Title: Rattus norvegicus Unc45b (Protein unc-45 homolog B) [D4A8U9]

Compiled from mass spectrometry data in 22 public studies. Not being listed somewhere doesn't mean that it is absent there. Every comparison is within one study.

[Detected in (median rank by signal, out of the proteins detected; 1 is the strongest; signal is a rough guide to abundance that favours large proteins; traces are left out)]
primitive heart tube	no. 100 of 7100 (1 study)
left atrium	no. 300 of 5600 (1 study)
right atrium	no. 300 of 5700 (1 study)
cardiomyocytes	no. 320 of 4200 (2 studies, 260 to 390)
right ventricle	no. 370 of 5300 (1 study)
left ventricle	no. 380 of 5400 (1 study)
heart left ventricle	no. 300 of 3300 (3 studies, 280 to 340)
heart	no. 770 of 4400 (7 studies, 290 to 1100)
cardiomyocyte-neuron co-culture	no. 650 of 2500 (1 study)
skeletal muscle	no. 910 of 3400 (1 study)
cerebrospinal fluid	no. 520 of 990 (1 study)
plantaris muscle	no. 660 of 1100 (1 study)
atrial cardiomyocytes	no. 2000 of 4400 (1 study)
cardiac fibroblasts	no. 1700 of 2800 (1 study)
heart primordium	no. 3400 of 7200 (1 study)

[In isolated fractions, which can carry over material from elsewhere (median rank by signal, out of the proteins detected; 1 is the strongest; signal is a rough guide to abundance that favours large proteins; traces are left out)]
right ventricle, mitochondria	no. 420 of 2500 (1 study)

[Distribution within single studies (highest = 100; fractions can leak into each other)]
skeletal muscle 100

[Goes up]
15 days vs day of myocardial infarction, untreated — heart tissue of rats — 1.6× (n=3)
1 day of differentiation vs undifferentiated myoblasts — membrane-enriched fraction of rat L6 myoblast cell line differentiated into myotubes — 1.9× (n=3)
3 days of differentiation vs undifferentiated myoblasts — membrane-enriched fraction of rat L6 myoblast cell line differentiated into myotubes — 3.2× (n=3)
7-day myotubes vs undifferentiated myoblasts — membrane-enriched fraction of rat L6 myoblast cell line differentiated into myotubes — 5.5× (n=3)

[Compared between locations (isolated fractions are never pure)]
cardiac fibroblasts vs cardiomyocytes — Rattus norvegicus — 16× lower (n=3)
leg muscle vs kidney — Rattus norvegicus — quantified only in leg muscle (n=4)